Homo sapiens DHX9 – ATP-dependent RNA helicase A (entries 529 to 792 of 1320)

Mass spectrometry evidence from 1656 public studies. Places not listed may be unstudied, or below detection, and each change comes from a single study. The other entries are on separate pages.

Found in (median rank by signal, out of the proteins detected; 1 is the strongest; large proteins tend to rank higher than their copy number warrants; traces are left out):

- colon cancer cells	rank 320 of 6100 (1 study)
- chorionic villi	rank 140 of 1100 (2 studies, 120 to 150)
- SUP-T1 cells	rank 210 of 2700 (2 studies, 82 to 340)
- luminal progenitor cells	rank 310 of 5800 (1 study)
- skin tumor	rank 240 of 3500 (2 studies, 160 to 320)
- CA1 region of hippocampus	rank 300 of 5300 (1 study)
- CuFi-5 cells	rank 250 of 3700 (1 study)
- meibomian gland carcinoma cells	rank 250 of 3800 (1 study)
- aortic endothelial cells	rank 320 of 6100 (2 studies, 280 to 370)
- exocrine pancreas	rank 320 of 5800 (2 studies, 300 to 330)
- LPS141 cells	rank 340 of 6600 (1 study)
- mobilized peripheral blood CD34+ cells	rank 380 of 8300 (1 study)
- colon organoids	rank 240 of 3300 (3 studies, 92 to 360)
- low-grade serous ovarian carcinoma cell lines	rank 310 of 5500 (1 study)
- 143B cells	rank 280 of 4500 (1 study)
- EBC-1 cells	rank 300 of 5000 (2 studies, 220 to 380)
- bone marrow-derived mesenchymal stromal cells	rank 110 of 650 (1 study)
- T cells	rank 260 of 3700 (7 studies, 85 to 490)
- NCI-H2030 cells	rank 320 of 5600 (2 studies)
- bone marrow mesenchymal stem cells	rank 270 of 4000 (3 studies, 110 to 1100)
- hippocampal graft (Homo sapiens with Mus musculus)	rank 370 of 7600 (1 study)
- synovial membrane	rank 360 of 7000 (1 study)
- SK-N-BE(2)-C cells	rank 290 of 4700 (1 study)
- B cells	rank 230 of 2900 (3 studies, 160 to 520)
- JSQ-3 cells	rank 250 of 3300 (1 study)
- iPSC-derived midbrain progenitor cells	rank 350 of 6700 (1 study)
- metastatic pancreatic ductal adenocarcinoma tumor	rank 360 of 7000 (1 study)
- foreskin fibroblasts	rank 240 of 3000 (3 studies, 180 to 390)
- kidney endothelial cells	rank 400 of 8500 (1 study)
- retina	rank 280 of 4100 (2 studies, 140 to 420)
- pancreas	rank 260 of 3600 (6 studies, 84 to 340)
- IMR-90 cells	rank 380 of 7500 (1 study)
- colon mucosa	rank 270 of 3700 (4 studies, 250 to 340)
- lung endothelial cells	rank 410 of 8500 (1 study)
- H4 neuroglioma cells	rank 260 of 3500 (1 study)
- cholangiocytes	rank 390 of 7500 (1 study)
- glioblastoma tumor	rank 250 of 3100 (1 study)
- SK-BR-3 cells	rank 340 of 5600 (3 studies, 94 to 490)
- maternal-fetal contact region	rank 160 of 1200 (1 study)
- AMO-1 cells	rank 290 of 3900 (2 studies, 190 to 380)
- circulating osteoprogenitor cells	rank 240 of 2900 (1 study)
- leukemic stem/progenitor cells	rank 400 of 7800 (1 study)
- Huh7 xenograft tumor (Homo sapiens with Mus musculus)	rank 300 of 4400 (1 study)
- HGEK-16 gingival keratinocytes	rank 260 of 3100 (1 study)
- MUTZ-3 cells	rank 300 of 4200 (1 study)
- H1975 cells	rank 250 of 3000 (1 study)
- SU-DIPGXIII cells	rank 240 of 2600 (1 study)
- kidney organoids	rank 290 of 3800 (2 studies, 150 to 430)
- MFM223 and MDA-MB-231 cells	rank 390 of 6900 (1 study)
- HEL cells	rank 350 of 5500 (1 study)
- cardiac endothelial cells	rank 430 of 8400 (1 study)
- A549-ACE2 cells (Homo sapiens with Severe acute respiratory syndrome-related coronavirus)	rank 360 of 5700 (1 study)
- paraganglioma	rank 280 of 3500 (1 study)
- HaCaT cells	rank 230 of 2300 (10 studies, middle half 110 to 360)
- HK-2 cells	rank 320 of 4600 (2 studies, 180 to 470)
- mesenchymal stem cells	rank 330 of 4800 (4 studies, 160 to 420)
- CaOV3 cells	rank 340 of 5000 (1 study)
- liver endothelial cells	rank 440 of 8400 (1 study)
- MO3.13 cells	rank 210 of 1800 (4 studies, 58 to 330)
- Caki-2 cells	rank 220 of 2100 (2 studies, 190 to 260)
- endometrium	rank 310 of 4000 (1 study)
- endothelial colony forming cells	rank 440 of 8300 (1 study)
- podocytes	rank 250 of 2700 (2 studies, 190 to 320)
- ileum	rank 290 of 3500 (1 study)
- skull bone marrow	rank 330 of 4300 (1 study)
- oral squamous cell carcinoma	rank 340 of 4600 (1 study)
- bone marrow	rank 310 of 3800 (2 studies, 260 to 360)
- monocytes	rank 270 of 2900 (4 studies, 240 to 420)
- CD8+ T cells	rank 250 of 2400 (4 studies, 100 to 420)
- adipose-derived stem cells	rank 280 of 3100 (1 study)
- spleen	rank 290 of 3200 (1 study)
- blood outgrowth endothelial cells	rank 470 of 8300 (1 study)
- pheochromocytoma cells	rank 310 of 3600 (1 study)
- stem cell-derived islets	rank 360 of 4700 (1 study)
- SK-MEL-239 cells	rank 360 of 4700 (1 study)
- liver metastasis	rank 450 of 7000 (1 study)
- pancreatic tumor	rank 390 of 5100 (4 studies, 370 to 560)
- pancreatic ductal adenocarcinoma cells	rank 210 of 1400 (1 study)
- iPSC-derived astrocytes	rank 450 of 6800 (4 studies, 140 to 720)
- BT-20 cells	rank 420 of 6000 (2 studies, 69 to 780)
- HGEK-16 gingival keratinocytes (Homo sapiens with Aggregatibacter aphrophilus with Aggregatibacter actinomycetemcomitans)	rank 320 of 3300 (1 study)
- HFF-1 cells	rank 380 of 4700 (4 studies, 130 to 470)
- SCC61 cells	rank 320 of 3300 (1 study)
- SCC-25 cells	rank 320 of 3300 (1 study)
- entorhinal cortex	rank 390 of 4800 (1 study)
- CD8+ T cell clones	rank 300 of 2800 (1 study)
- SK-HEP-1 cells	rank 340 of 3600 (1 study)
- imBMEP-A cells	rank 340 of 3500 (1 study)
- epithelium overlying fibroblastic foci	rank 280 of 2500 (1 study)
- epithelial cells	rank 300 of 2900 (1 study)
- thyroid gland	rank 360 of 4000 (3 studies, 200 to 810)
- skin-derived mast cells	rank 370 of 4100 (1 study)
- keratinocytes	rank 370 of 4100 (6 studies, 130 to 1300)
- umbilical vein endothelial cells	rank 370 of 4100 (6 studies, 150 to 540)
- adipose tissue mast cells	rank 320 of 3000 (1 study)
- premotor cortex	rank 360 of 3700 (1 study)
- jejunal enteroids	rank 480 of 6700 (1 study)
- iPSC-derived skeletal muscle cells	rank 200 of 1200 (1 study)
- H1944 cells	rank 300 of 2700 (1 study)
- skin mast cells	rank 320 of 2900 (1 study)
- cardiac organoids	rank 430 of 5200 (2 studies, 350 to 500)
- differentiated SH-SY5Y cells	rank 220 of 1300 (1 study)
- teratoma	rank 350 of 3400 (1 study)
- gastric tumor tissue	rank 230 of 1500 (1 study)
- hematopoietic stem cells	rank 360 of 3500 (1 study)
- HGEK-16 gingival keratinocytes (Homo sapiens with Aggregatibacter aphrophilus)	rank 350 of 3300 (1 study)
- SGBS preadipocytes	rank 310 of 2600 (1 study)
- aortic smooth muscle cells	rank 440 of 5300 (1 study)
- kidney	rank 350 of 3200 (7 studies, 140 to 1100)
- bronchial epithelial cells (Homo sapiens with Severe acute respiratory syndrome coronavirus 2)	rank 450 of 5400 (1 study)
- macrophages	rank 370 of 3600 (2 studies, 280 to 460)
- skin fibroblasts	rank 390 of 3900 (10 studies, middle half 220 to 660)
- bronchial epithelial cells (Homo sapiens with Severe acute respiratory syndrome-related coronavirus)	rank 460 of 5400 (1 study)
- pancreatic ductal adenocarcinoma xenograft (Homo sapiens with Mus musculus)	rank 330 of 2800 (1 study)
- transplanted colon organoids	rank 430 of 4700 (1 study)
- cerebellum	rank 380 of 3700 (4 studies, 160 to 640)
- breast	rank 300 of 2300 (6 studies, 170 to 970)
- glomeruli	rank 250 of 1600 (3 studies, 210 to 600)
- SQ20B cells	rank 360 of 3200 (1 study)
- BEAS-2B cells	rank 320 of 2500 (3 studies, 120 to 580)
- HGEK-16 gingival keratinocytes (Homo sapiens with Aggregatibacter actinomycetemcomitans)	rank 370 of 3300 (1 study)
- air-liquid interface bronchial epithelial cultures (Homo sapiens with Rhinovirus C)	rank 280 of 1900 (1 study)
- synovial fibroblasts	rank 500 of 6000 (1 study)
- cartilage chondrocytes	rank 360 of 3100 (1 study)
- tumor-associated macrophages	rank 450 of 4700 (2 studies, 410 to 480)
- gingival epithelial cells	rank 220 of 1100 (1 study)
- breast lobules	rank 200 of 900 (1 study)
- intermediate monocytes	rank 430 of 4100 (1 study)
- HCC38 cells	rank 210 of 960 (1 study)
- ascending colon	rank 320 of 2300 (1 study)
- HEK293T cells (Homo sapiens with Human immunodeficiency virus 1)	rank 190 of 800 (1 study)
- gastric tumor tissue immune cells	rank 270 of 1600 (1 study)
- prefrontal cortex	rank 630 of 8500 (1 study)
- skeletal muscle myotubes	rank 400 of 3400 (2 studies, 170 to 630)
- intestine	rank 350 of 2600 (1 study)
- epidermis of skin equivalent	rank 420 of 3700 (1 study)
- lung airway cells	rank 270 of 1500 (1 study)
- cardiac microtissue	rank 400 of 3300 (1 study)
- choroid plexus organoids	rank 560 of 6300 (1 study)
- lung adenocarcinoma cells	rank 530 of 5600 (3 studies, 41 to 530)
- endometrial organoids	rank 230 of 1100 (1 study)
- meningioma	rank 280 of 1600 (2 studies, 160 to 400)
- monocyte-derived dendritic cells	rank 320 of 2100 (1 study)
- RCC4 cells	rank 560 of 6300 (1 study)
- coronary artery endothelial cells	rank 450 of 3900 (4 studies, 110 to 1300)
- dermal fibroblasts	rank 520 of 5300 (10 studies, middle half 370 to 760)
- pancreatic cancer cell lines	rank 420 of 3500 (1 study)
- iPSC-derived microglia	rank 500 of 4800 (4 studies, 61 to 960)
- RT-112 cells	rank 370 of 2600 (2 studies, 27 to 700)
- bone marrow plasma cells	rank 460 of 3900 (1 study)
- limbal epithelial stem cells	rank 470 of 4100 (1 study)
- pelvis	rank 540 of 5400 (1 study)
- mature monocyte-derived dendritic cells (Homo sapiens with human herpesvirus 2)	rank 460 of 3800 (1 study)
- LN-18 cells	rank 350 of 2300 (1 study)
- amniotic fluid cells	rank 390 of 2700 (1 study)
- gingival fibroblasts (Homo sapiens with Human alphaherpesvirus 1)	rank 540 of 5200 (1 study)
- bronchial epithelial cells	rank 460 of 3700 (3 studies, 220 to 580)
- 3D bone model	rank 440 of 3300 (1 study)
- intracellular in epithelial cells (Pseudomonas aeruginosa with Homo sapiens)	rank 490 of 4200 (1 study)
- sonicate fluid	rank 400 of 2700 (1 study)
- Huh7 cells (Homo sapiens with Dengue virus)	rank 320 of 1800 (1 study)
- monocyte-derived macrophages	rank 480 of 3900 (10 studies, middle half 390 to 770)
- SNU-387 cells	rank 610 of 6300 (2 studies, 580 to 640)
- hepatic progenitor cells	rank 450 of 3400 (1 study)
- mature monocyte-derived dendritic cells	rank 470 of 3800 (1 study)
- colon	rank 500 of 4300 (9 studies, middle half 240 to 940)
- VL-17A cells	rank 600 of 6100 (1 study)
- epidermal keratinocytes	rank 420 of 2900 (3 studies, 120 to 860)
- myoblasts (Homo sapiens with Zika virus)	rank 440 of 3300 (1 study)
- lung	rank 450 of 3400 (9 studies, middle half 230 to 510)
- adrenal gland	rank 620 of 6300 (3 studies, 450 to 810)
- blastocyst	rank 590 of 5800 (1 study)
- distal colon	rank 310 of 1600 (1 study)
- proximal colon	rank 310 of 1600 (1 study)
- HCA2 fibroblasts	rank 350 of 2000 (1 study)
- nasal mucosa	rank 380 of 2400 (2 studies, 200 to 570)
- mature monocyte-derived dendritic cells (Homo sapiens with human herpesvirus 1)	rank 480 of 3800 (1 study)
- decidua	rank 340 of 1900 (1 study)
- OMM2.5 cells	rank 460 of 3400 (1 study)
- brain	rank 530 of 4500 (4 studies, 240 to 930)
- skin	rank 470 of 3400 (11 studies, middle half 390 to 620)
- pancreatic stellate cells	rank 410 of 2600 (2 studies, 130 to 690)
- high-grade glioma	rank 470 of 3500 (2 studies, 220 to 720)
- HFF-1 cells (Homo sapiens with Monkeypox virus)	rank 440 of 3000 (1 study)
- neutrophils	rank 450 of 3100 (4 studies, 360 to 720)
- bone marrow mesenchymal stromal cells	rank 560 of 4800 (2 studies, 540 to 580)
- OSU-CLL cells	rank 240 of 840 (1 study)
- lung alveoli	rank 340 of 1700 (1 study)
- dermis	rank 410 of 2500 (2 studies, 210 to 620)
- tonsil	rank 500 of 3600 (2 studies, 380 to 620)
- blood	rank 490 of 3400 (1 study)
- myoblasts	rank 430 of 2700 (2 studies, 420 to 450)
- articular chondrocytes	rank 710 of 7200 (1 study)
- monocyte-derived mature dendritic cells (Homo sapiens with Human alphaherpesvirus 1)	rank 530 of 3900 (1 study)
- prostate	rank 430 of 2500 (5 studies, 350 to 970)
- olfactory neuroepithelial cells	rank 460 of 2900 (1 study)
- mitral valve	rank 470 of 3000 (1 study)
- brown adipocytes	rank 480 of 3100 (1 study)
- ileal surface epithelium	rank 280 of 1100 (1 study)
- bile duct	rank 460 of 2800 (2 studies, 370 to 550)
- epidermis	rank 400 of 2100 (4 studies, 200 to 520)
- urinary bladder	rank 490 of 3100 (2 studies, 240 to 730)
- monocyte-derived mature dendritic cells (Homo sapiens with Human alphaherpesvirus 2)	rank 550 of 3900 (1 study)
- esophagus	rank 470 of 2800 (6 studies, 240 to 880)
- induced hepatocytes	rank 690 of 5900 (1 study)
- pancreatic stroma	rank 410 of 2000 (1 study)
- jejunal mucosa	rank 730 of 6400 (1 study)
- terminal ileum	rank 360 of 1500 (1 study)
- monocyte-derived mature dendritic cells	rank 570 of 3900 (1 study)
- microglia	rank 780 of 7200 (1 study)
- vertebra	rank 700 of 5700 (1 study)
- HEK293T cells (Homo sapiens with Human immunodeficiency virus 2)	rank 260 of 820 (1 study)
- jejunal enterocytes	rank 730 of 6200 (1 study)
- skin dermal-epidermal junction	rank 280 of 920 (1 study)
- upper respiratory tract swabs (Homo sapiens with Severe acute respiratory syndrome coronavirus 2)	rank 330 of 1200 (1 study)
- adipocytes	rank 580 of 3700 (2 studies, 220 to 940)
- skeletal muscle organoids	rank 290 of 920 (1 study)
- tubulointerstitium	rank 340 of 1300 (1 study)
- bone marrow mesenchymal progenitor cells	rank 560 of 3500 (1 study)
- esophageal epithelium	rank 480 of 2500 (1 study)
- intestinal organoid monolayers (Homo sapiens with microbial community)	rank 770 of 6300 (1 study)
- QH cells	rank 580 of 3500 (1 study)
- hepatocytes	rank 580 of 3500 (7 studies, 410 to 1200)
- Huh7 cells (Homo sapiens with Zika virus)	rank 420 of 1800 (1 study)
- oral squamous cell carcinoma tissue	rank 400 of 1700 (1 study)
- myotubes	rank 500 of 2500 (3 studies, 440 to 790)
- LX-2 cells	rank 840 of 7300 (2 studies, 740 to 940)
- striatum	rank 290 of 840 (1 study)
- anterior lens capsule	rank 730 of 5500 (1 study)
- liver spheroids	rank 610 of 3700 (2 studies, 510 to 700)
- mammary gland	rank 310 of 950 (1 study)
- WI-38 cells	rank 500 of 2500 (1 study)
- intervertebral disc (Homo sapiens with Mycobacterium tuberculosis)	rank 380 of 1400 (1 study)
- glomerulus	rank 440 of 1800 (5 studies, 160 to 640)
- WM989-A6-G3 cells	rank 170 of 280 (1 study)
- coronary artery smooth muscle cells	rank 610 of 3600 (2 studies, 560 to 660)
- iPSC-derived macrophages	rank 690 of 4500 (4 studies, 280 to 1000)
- cerebral cortex	rank 700 of 4600 (6 studies, 320 to 1200)
- alveoli	rank 390 of 1400 (1 study)
- liver microtissues	rank 380 of 1300 (1 study)
- colon goblet cells	rank 870 of 6800 (1 study)
- olfactory mucosa	rank 610 of 3300 (1 study)
- blood neutrophils	rank 620 of 3500 (10 studies, middle half 360 to 690)
- intervertebral disc	rank 400 of 1400 (1 study)
- white matter	rank 600 of 3100 (4 studies, 360 to 1100)
- thoracic aorta	rank 890 of 6800 (1 study)
- iPSC-derived midbrain dopaminergic neurons	rank 890 of 6800 (2 studies, 870 to 910)
- colon submucosa/wall	rank 600 of 3000 (1 study)
- MDA-MB-415 cells	rank 700 of 4000 (1 study)
- olfactory bulb	rank 610 of 3000 (2 studies, 510 to 720)
- nucleus pulposus	rank 320 of 830 (1 study)
- ovary	rank 670 of 3600 (2 studies, 400 to 940)
- fibroblastic foci	rank 510 of 2000 (2 studies, 470 to 540)
- cytotrophoblast progenitor cells	rank 610 of 2900 (1 study)
- mature scar	rank 440 of 1400 (1 study)
- C3A cells	rank 680 of 3400 (1 study)
- MDA-MB-436 cells	rank 470 of 1600 (1 study)
- HFE145 cells	rank 580 of 2400 (1 study)
- urine	rank 570 of 2300 (2 studies, 400 to 740)
- pancreatic tumor stroma	rank 530 of 1900 (1 study)
- MSTO-211H spheroids	rank 230 of 360 (1 study)
- MKN45 cells	rank 590 of 2400 (1 study)
- lymph node	rank 550 of 2000 (1 study)
- placenta	rank 490 of 1600 (3 studies, 120 to 830)